**Flavodoxin-like domain-containing protein (TYW1) in Gallus gallus**

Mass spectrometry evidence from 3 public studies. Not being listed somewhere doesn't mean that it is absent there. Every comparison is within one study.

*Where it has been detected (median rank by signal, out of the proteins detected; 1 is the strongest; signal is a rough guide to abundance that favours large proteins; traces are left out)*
- bursa of Fabricius (Gallus gallus with Reticuloendotheliosis virus): no. 2600 of 5600 (1 study)
- DT40 cells: no. 3200 of 6100 (1 study)
- midbrain: no. 3800 of 5800 (1 study)